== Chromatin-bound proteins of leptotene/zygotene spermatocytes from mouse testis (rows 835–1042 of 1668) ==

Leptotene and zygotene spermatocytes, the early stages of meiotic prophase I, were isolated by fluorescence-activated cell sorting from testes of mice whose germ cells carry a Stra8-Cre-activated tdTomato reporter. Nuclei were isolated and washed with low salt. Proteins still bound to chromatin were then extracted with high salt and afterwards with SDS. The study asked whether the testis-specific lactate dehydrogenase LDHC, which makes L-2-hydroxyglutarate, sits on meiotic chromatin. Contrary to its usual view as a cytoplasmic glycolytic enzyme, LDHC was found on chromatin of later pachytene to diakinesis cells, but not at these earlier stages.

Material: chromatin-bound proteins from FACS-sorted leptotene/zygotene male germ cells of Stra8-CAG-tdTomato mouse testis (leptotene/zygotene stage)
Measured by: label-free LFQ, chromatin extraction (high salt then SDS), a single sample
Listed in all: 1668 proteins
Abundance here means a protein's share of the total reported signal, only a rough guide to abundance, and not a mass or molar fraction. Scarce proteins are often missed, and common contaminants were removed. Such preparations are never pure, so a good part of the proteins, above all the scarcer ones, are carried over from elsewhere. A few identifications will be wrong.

Endoplasmin (Hsp90b1): 47 ppm, known location: endoplasmic reticulum and sarcoplasmic reticulum lumen; THO complex subunit 6 homolog (Thoc6): 47 ppm, known location: nucleus; Serine/threonine-protein kinase PLK1 (Plk1): 46 ppm, known location: nucleus and chromosome; ATP-dependent RNA helicase DHX33 (Dhx33): 46 ppm, known location: nucleus and nucleolus; Large ribosomal subunit protein eL42 (Rpl36a): 46 ppm, known location: cytoplasm; Vimentin (Vim): 46 ppm, known location: cytoplasm and cytoskeleton; Inner nuclear membrane protein Man1 (Lemd3): 46 ppm, known location: nucleus; MORC family CW-type zinc finger protein 3 (Morc3): 45 ppm, known location: nucleus and nucleoplasm; BRCA2-interacting transcriptional repressor EMSY (Emsy): 45 ppm, known location: nucleus; Importin subunit alpha-4 (Kpna3): 45 ppm, known location: cytoplasm and nucleus; U3 small nucleolar RNA-associated protein 25 homolog (Utp25): 45 ppm, known location: nucleus and nucleolus; Meiosis-specific coiled-coil domain-containing protein MEIOC (Meioc): 45 ppm, known location: cytoplasm and nucleus; Cold shock domain-containing protein E1 (Csde1): 45 ppm, known location: cytoplasm and stress granule; Serine/threonine-protein kinase PRP4 homolog (Prp4k): 45 ppm, known location: nucleus and chromosome; Heterogeneous nuclear ribonucleoprotein H2 (Hnrnph2): 45 ppm, known location: nucleus and nucleoplasm; General transcription factor IIH subunit 4 (Gtf2h4): 44 ppm, known location: nucleus; Small ubiquitin-related modifier 2 (Sumo2): 44 ppm, known location: nucleus and pml body; 2-oxoglutarate dehydrogenase complex component E1 (Ogdh): 44 ppm, known location: mitochondrion and nucleus; H/ACA ribonucleoprotein complex subunit 2 (Nhp2): 44 ppm, known location: nucleus and nucleolus; Far upstream element (FUSE) binding protein 3 (Fubp3): 44 ppm; Protein EFR3 homolog A (Efr3a): 44 ppm, known location: cell membrane and cytoplasm; Catenin alpha-1 (Ctnna1): 43 ppm, known location: cytoplasm and cytoskeleton; Cyclin-dependent kinase 11B (Cdk11b): 43 ppm; Exosome complex component RRP46 (Exosc5): 43 ppm, known location: nucleus and nucleolus; DnaJ homolog subfamily C member 2 (Dnajc2): 43 ppm, known location: nucleus and cytoplasm.
Ligand-dependent nuclear receptor-interacting factor 1 (Lrif1): 43 ppm, known location: chromosome and nucleus; Importin subunit alpha-5 (Kpna1): 43 ppm, known location: cytoplasm and nucleus; Proteasome subunit alpha type-6 (Psma6): 43 ppm, known location: cytoplasm and nucleus; NTF2-related export protein 1 (Nxt1): 43 ppm, known location: nucleus and cytoplasm; Caprin-1 (Caprin1): 43 ppm, known location: cytoplasm and cytoplasmic ribonucleoprotein granule; Coiled-coil domain containing 71 like (Ccdc71l): 42 ppm; Ras GTPase-activating protein-binding protein 1 (G3bp1): 42 ppm, known location: cytoplasm and cytosol; Eukaryotic translation initiation factor 3 subunit G (Eif3g): 42 ppm, known location: cytoplasm and nucleus; Protein strawberry notch homolog 1 (Sbno1): 42 ppm, known location: nucleus; Far upstream element-binding protein 2 (Khsrp): 42 ppm, known location: nucleus and cytoplasm; Flap endonuclease 1 (Fen1): 42 ppm, known location: nucleus and nucleolus; Cytochrome b-c1 complex subunit 2, mitochondrial (Uqcrc2): 42 ppm, known location: mitochondrion; Chromatin assembly factor 1 subunit B (Chaf1b): 42 ppm, known location: nucleus and cytoplasm; Transcriptional repressor CTCF (Ctcf): 42 ppm, known location: nucleus and nucleoplasm; Set1/Ash2 histone methyltransferase complex subunit ASH2 (Ash2l): 42 ppm, known location: nucleus; X-linked lymphocyte-regulated protein 5C (Xlr5c): 42 ppm, known location: nucleus and chromosome; Eukaryotic translation initiation factor 3 subunit C (Eif3c): 42 ppm, known location: cytoplasm; DNA-directed RNA polymerases I, II, and III subunit RPABC3 (Polr2h): 42 ppm, known location: nucleus and nucleolus; Pre-mRNA-splicing factor SYF1 (Xab2): 42 ppm, known location: nucleus; Ankyrin repeat, SAM and basic leucine zipper domain-containing protein 1 (Asz1): 41 ppm, known location: cytoplasm; Eukaryotic translation initiation factor 5A-1 (Eif5a/Eif5a2): 41 ppm, known location: cytoplasm and nucleus; Uncharacterized protein C3orf62 homolog (Q9D9C7): 41 ppm; ATP-dependent DNA/RNA helicase DHX36 (Dhx36): 41 ppm, known location: nucleus and cytoplasm; Transcription elongation regulator 1 (Tcerg1): 41 ppm, known location: nucleus; Cytochrome b-c1 complex subunit 1, mitochondrial (Uqcrc1): 41 ppm, known location: mitochondrion.
Nuclear protein MDM1 (Mdm1): 41 ppm, known location: nucleus and cytoplasm; TERF1-interacting nuclear factor 2 (Tinf2): 41 ppm, known location: nucleus and chromosome; YTH domain-containing family protein 1 (Ythdf1): 41 ppm, known location: cytoplasm and p-body; Protein 4.1 (Epb41): 41 ppm, known location: nucleus and cytoplasm; Spectrin alpha chain, non-erythrocytic 1 (Sptan1): 41 ppm, known location: cytoplasm and cytoskeleton; H/ACA ribonucleoprotein complex subunit 1 (Gar1): 41 ppm, known location: nucleus and nucleolus; Centromere protein C (Cenpc): 40 ppm, known location: nucleus and chromosome; AP-1 complex subunit beta-1 (Ap1b1): 40 ppm, known location: cytoplasmic vesicle and clathrin-coated vesicle membrane; DNA-directed RNA polymerase II subunit RPB7 (Polr2g): 40 ppm, known location: nucleus; Guanine nucleotide-binding protein G(I)/G(S)/G(T) subunit beta-2 (Gnb2/Gnb4): 40 ppm, known location: cytoplasm and perinuclear region; Probable ATP-dependent RNA helicase DDX46 (Ddx46): 40 ppm, known location: nucleus and cajal body; Beta-catenin-like protein 1 (Ctnnbl1): 40 ppm, known location: nucleus; Histone-lysine N-methyltransferase EZH2 (Ezh2): 40 ppm, known location: nucleus and chromosome; Zinc finger CCCH domain-containing protein 14 (Zc3h14): 39 ppm, known location: nucleus; Tyrosine-protein kinase Yes (Yes1/Fyn): 39 ppm, known location: cell membrane and cytoplasm; FMR1-interacting protein NUFIP2 (Nufip2): 39 ppm, known location: nucleus and cytoplasm; Lysine-specific histone demethylase 1A (Kdm1a): 39 ppm, known location: nucleus and chromosome; Very-long-chain enoyl-CoA reductase (Tecr): 39 ppm, known location: endoplasmic reticulum; SWI/SNF-related matrix-associated actin-dependent regulator of chromatin subfamily B member 1 (Smarcb1): 39 ppm, known location: nucleus; Gamma-adducin (Add3): 39 ppm, known location: cytoplasm and cytoskeleton; Integrator complex subunit 12 (Ints12): 39 ppm, known location: nucleus; TATA-box binding protein associated factor 4 (Taf4): 39 ppm; Integrator complex subunit 1 (Ints1): 39 ppm, known location: nucleus; Dolichyl-diphosphooligosaccharide--protein glycosyltransferase subunit 2 (Rpn2): 39 ppm, known location: endoplasmic reticulum; Large ribosomal subunit protein uL30-like 1 (Rpl7l1): 39 ppm.
Protein FAM98B (Fam98b): 38 ppm, known location: nucleus and cytoplasm; AP-1 complex subunit gamma-1 (Ap1g1): 38 ppm, known location: Golgi and cytoplasmic vesicle; Serine-threonine kinase receptor-associated protein (Strap): 38 ppm, known location: cytoplasm and nucleus; Exosome complex component RRP40 (Exosc3): 38 ppm, known location: cytoplasm and nucleus; Plakophilin-1 (Pkp1): 38 ppm, known location: nucleus and cytoplasm; Eukaryotic translation initiation factor 3 subunit H (Eif3h): 38 ppm, known location: cytoplasm; Splicing factor, arginine/serine-rich 19 (Scaf1): 38 ppm, known location: nucleus; Nuclear exosome regulator NRDE2 (Nrde2): 38 ppm, known location: nucleus and nucleolus; Guanine nucleotide-exchange factor SEC12 (Preb): 38 ppm, known location: endoplasmic reticulum and nucleus; DnaJ homolog subfamily A member 3, mitochondrial (Dnaja3): 38 ppm, known location: mitochondrion and cytoplasm; Small ribosomal subunit protein eS19 (Rps19): 38 ppm, known location: cytoplasm and nucleus; Casein kinase I isoform delta (Csnk1d): 38 ppm, known location: cytoplasm and nucleus; Protein arginine N-methyltransferase 1 (Prmt1): 37 ppm, known location: nucleus and nucleoplasm; Bromodomain PHD finger transcription factor (Bptf): 37 ppm; Far upstream element-binding protein 1 (Fubp1): 37 ppm, known location: nucleus; Small ribosomal subunit protein eS12 (Rps12): 37 ppm, known location: nucleus and nucleolus; ATP synthase F(1) complex catalytic subunit beta, mitochondrial (Atp5f1b): 37 ppm, known location: mitochondrion; Eukaryotic translation initiation factor 2 subunit 3, X-linked (Eif2s3x): 37 ppm, known location: cytoplasm and cytosol; RNA helicase (Ddx43): 37 ppm; Ribosome-binding protein 1 (Rrbp1): 36 ppm, known location: endoplasmic reticulum; Telomeric repeat-binding factor 2-interacting protein 1 (Terf2ip): 36 ppm, known location: nucleus and cytoplasm; Pre-mRNA-splicing factor CWC22 homolog (Cwc22): 36 ppm, known location: nucleus; Protein FAM76B (Fam76b): 36 ppm, known location: nucleus; Bromodomain and WD repeat-containing protein 1 (Brwd1): 36 ppm, known location: cytoplasm and nucleus; RPA-related protein RADX (Radx): 36 ppm, known location: chromosome.
WD repeat-containing protein 48 (Wdr48): 36 ppm, known location: nucleus and cytoplasm; Phosphofurin acidic cluster sorting protein 1 (Pacs1): 36 ppm, known location: Golgi; Proliferation-associated protein 2G4 (Pa2g4): 36 ppm, known location: cytoplasm and nucleus; Pyruvate dehydrogenase E1 component subunit beta, mitochondrial (Pdhb): 36 ppm, known location: mitochondrion; RNA-binding motif protein, X-linked 2 (Rbmx2): 36 ppm, known location: nucleus; Elongin-A (Eloa): 36 ppm, known location: nucleus; Centrosomal protein 43 (Cep43): 36 ppm, known location: cytoplasm and cytoskeleton; WD repeat-containing protein 35 (Wdr35): 35 ppm, known location: cytoplasm and cytoskeleton; Double-strand-break repair protein rad21-like protein 1 (Rad21l1): 35 ppm, known location: nucleus and chromosome; Meiosis regulator and mRNA stability factor 1 (Marf1): 35 ppm, known location: peroxisome; DNA polymerase epsilon subunit 3 (Pole3): 35 ppm, known location: nucleus; Eukaryotic translation initiation factor 3 subunit F (Eif3f): 35 ppm, known location: cytoplasm; Alpha-adducin (Add1): 35 ppm, known location: cytoplasm and cytoskeleton; Casein kinase II subunit beta (Csnk2b): 35 ppm, known location: nucleus; Cullin-3 (Cul3): 35 ppm, known location: nucleus and Golgi; Serine/threonine-protein kinase Nek1 (Nek1): 34 ppm, known location: nucleus and cytoplasm; Protein maelstrom homolog (Mael): 34 ppm, known location: cytoplasm and nucleus; Histone-lysine N-methyltransferase 2A (Kmt2a): 34 ppm, known location: nucleus; 5'-3' exoribonuclease 2 (Xrn2): 34 ppm, known location: nucleus and nucleolus; Eukaryotic peptide chain release factor subunit 1 (Etf1): 34 ppm, known location: cytoplasm; Peptidyl-prolyl cis-trans isomerase A (Ppia): 34 ppm, known location: cytoplasm and secreted; Polyadenylate-binding protein (Pabpc2): 34 ppm; HORMA domain-containing protein 2 (Hormad2): 34 ppm, known location: nucleus and chromosome; Protein hinderin (Kiaa1328): 34 ppm; Ribosome quality control complex subunit NEMF (Nemf): 34 ppm, known location: cytoplasm and cytosol.
Exosome complex component RRP4 (Exosc2): 34 ppm, known location: cytoplasm and nucleus; Zinc finger CCCH domain-containing protein 15 (Zc3h15): 34 ppm, known location: cytoplasm and nucleus; TBC1 domain family member 31 (Tbc1d31): 34 ppm, known location: cytoplasm and cytoskeleton; UAP56-interacting factor (Fyttd1): 34 ppm, known location: nucleus and nucleoplasm; Probable ATP-dependent RNA helicase DDX41 (Ddx41): 34 ppm, known location: nucleus and cytoplasm; Ubiquitin carboxyl-terminal hydrolase 48 (Usp48): 34 ppm; Poly(A)-specific ribonuclease PARN (Parn): 33 ppm, known location: nucleus and cytoplasm; Nucleoporin NDC1 (Ndc1): 33 ppm, known location: nucleus and nuclear pore complex; Exosome complex component 10 (Exosc10): 33 ppm, known location: cytoplasm and nucleus; Cleavage and polyadenylation specificity factor subunit 5 (Nudt21): 33 ppm, known location: nucleus and cytoplasm; Small ribosomal subunit protein eS10 (Rps10): 33 ppm, known location: cytoplasm and nucleus; ADP-ribosylation factor 6 (Arf6): 33 ppm, known location: cytoplasm and cytosol; Meiosis-specific with OB domain-containing protein (Meiob): 33 ppm, known location: cytoplasm and nucleus; RAS protein activator like 2 (Rasal2): 33 ppm; Pre-mRNA-splicing factor ATP-dependent RNA helicase DHX16 (Dhx16): 33 ppm; Nuclear pore complex protein Nup155 (Nup155): 33 ppm, known location: nucleus and nuclear pore complex; High mobility group nucleosome-binding domain-containing protein 3 (Hmgn3): 33 ppm, known location: nucleus; Eukaryotic translation initiation factor 3 subunit A (Eif3a): 33 ppm, known location: cytoplasm and cytoskeleton; Nuclear pore membrane glycoprotein 210 (Nup210): 33 ppm, known location: nucleus and nuclear pore complex; 40S small subunit processome assembly factor 1 (Fsaf1): 32 ppm, known location: chromosome and nucleus; Histone-lysine N-methyltransferase SETDB2 (Setdb2): 32 ppm, known location: nucleus and chromosome; General transcription factor IIH subunit 1 (Gtf2h1): 32 ppm, known location: nucleus; Acetyl-CoA acetyltransferase, mitochondrial (Acat1): 32 ppm, known location: mitochondrion; Inosine-5'-monophosphate dehydrogenase 2 (Impdh2): 32 ppm, known location: cytoplasm and nucleus; Peptidyl-prolyl cis-trans isomerase FKBP3 (Fkbp3): 32 ppm, known location: nucleus.
ATP-dependent RNA helicase DHX29 (Dhx29): 32 ppm, known location: cytoplasm; Nucleolar protein 9 (Nop9): 32 ppm; Small ribosomal subunit protein uS19 (Rps15): 32 ppm, known location: cytoplasm; Exosome complex exonuclease RRP44 (Dis3): 32 ppm, known location: cytoplasm and nucleus; Borealin (Cdca8): 32 ppm, known location: nucleus and nucleolus; Coiled-coil domain-containing protein 124 (Ccdc124): 32 ppm, known location: cytoplasm and cytoskeleton; General transcription factor IIH subunit 3 (Gtf2h3): 32 ppm, known location: nucleus; Glutamate-rich WD repeat-containing protein 1 (Grwd1): 31 ppm, known location: nucleus and nucleolus; Heat shock 70 kDa protein 4 (Hspa4): 31 ppm, known location: cytoplasm; ATP-dependent RNA helicase DDX42 (Ddx42): 31 ppm, known location: cytoplasm and nucleus; 14-3-3 protein zeta/delta (Ywhaz): 31 ppm, known location: cytoplasm and melanosome; Transcription initiation factor TFIID subunit 1 (Taf1): 31 ppm, known location: nucleus; Casein kinase II subunit alpha' (Csnk2a2): 31 ppm, known location: nucleus and cytoplasm; Acyl-CoA dehydrogenase family member 11 (Acad11): 31 ppm, known location: peroxisome and mitochondrion; Potassium channel tetramerisation domain containing 18 (Kctd18): 31 ppm; Eukaryotic translation initiation factor 3 subunit E (Eif3e): 31 ppm, known location: cytoplasm and nucleus; Actin-related protein 2 (Actr2): 31 ppm, known location: cytoplasm and cytoskeleton; Splicing factor 1 (Sf1): 31 ppm, known location: nucleus; Cilia- and flagella-associated protein 119 (Cfap119): 31 ppm, known location: cell projection and cilium; Leucine-rich repeat and coiled-coil domain-containing protein 1 (Lrrcc1): 31 ppm, known location: cytoplasm and cytoskeleton; Elongation factor 1-delta (Eef1d): 31 ppm, known location: nucleus; WD repeat-containing protein 11 (Wdr11): 31 ppm, known location: cytoplasm and cytoskeleton; Alpha-globin transcription factor CP2 (Tfcp2): 31 ppm, known location: nucleus; Ankyrin repeat domain-containing protein 31 (Ankrd31): 30 ppm, known location: nucleus and chromosome; Protein IWS1 homolog (Iws1): 30 ppm, known location: nucleus.
Ankyrin repeat and KH domain containing 1 (Ankhd1): 30 ppm; Negative elongation factor E (Nelfe): 30 ppm, known location: nucleus and chromosome; Cholesin (Chlsn): 30 ppm, known location: secreted; Chromodomain Y-like protein (Cdyl): 30 ppm, known location: nucleus and chromosome; Vacuolar protein sorting-associated protein 72 homolog (Vps72): 30 ppm, known location: nucleus; AT-rich interactive domain-containing protein 1A (Arid1a): 30 ppm, known location: nucleus; Protein NEDD1 (Nedd1): 30 ppm, known location: cytoplasm and cytoskeleton; UPF0688 protein C1orf174 homolog (A430005L14Rik): 30 ppm, known location: nucleus; Eukaryotic initiation factor 4A-I (Eif4a1): 29 ppm, known location: cytoplasm and perinuclear region; Sorting and assembly machinery component 50 homolog (Samm50): 29 ppm, known location: mitochondrion and cytoplasm; General transcription factor IIE subunit 1 (Gtf2e1): 29 ppm, known location: nucleus; Staphylococcal nuclease domain-containing protein 1 (Snd1): 29 ppm, known location: cytoplasm and nucleus; 60 kDa heat shock protein, mitochondrial (Hspd1): 29 ppm, known location: mitochondrion; Telomere repeats-binding bouquet formation protein 1 (Terb1): 29 ppm, known location: chromosome and telomere; KH domain-containing RNA-binding protein QKI (Qki): 29 ppm, known location: cytoplasm and nucleus; Nucleosome assembly protein 1-like 4 (Nap1l4): 29 ppm, known location: nucleus and cytoplasm; Centrosomal protein CCDC61 (Ccdc61): 29 ppm, known location: cytoplasm and cytoskeleton; Serine and arginine-rich splicing factor 11 (Srsf11): 29 ppm; Cullin-4B (Cul4b): 29 ppm, known location: cytoplasm and nucleus; Bromodomain-containing protein 2 (Brd2): 28 ppm, known location: nucleus and chromosome; RecQ-like DNA helicase BLM (Blm): 28 ppm, known location: nucleus; Small ribosomal subunit protein eS21 (Rps21): 28 ppm, known location: cytoplasm and cytosol; Pyruvate dehydrogenase E1 component subunit alpha, testis-specific form, mitochondrial (Pdha2): 28 ppm, known location: mitochondrion; Integrator complex subunit 8 (Ints8): 28 ppm, known location: nucleus and chromosome; Transcription factor 20 (Tcf20): 28 ppm, known location: nucleus.
DNA-3-methyladenine glycosylase (Mpg): 28 ppm, known location: cytoplasm and mitochondrion; Smad nuclear-interacting protein 1 (Snip1): 28 ppm, known location: nucleus; IQ calmodulin-binding motif-containing protein 1 (Iqcb1): 27 ppm, known location: cytoplasm and cytoskeleton; N-acylneuraminate cytidylyltransferase (Cmas): 27 ppm, known location: nucleus; BTB/POZ domain-containing protein KCTD19 (Kctd19): 27 ppm, known location: nucleus; Protein SIX6OS1 (Six6os1): 27 ppm, known location: chromosome; General transcription factor II-I (Gtf2i): 27 ppm, known location: cytoplasm and nucleus; Calreticulin (Calr): 27 ppm, known location: endoplasmic reticulum and cytoplasm.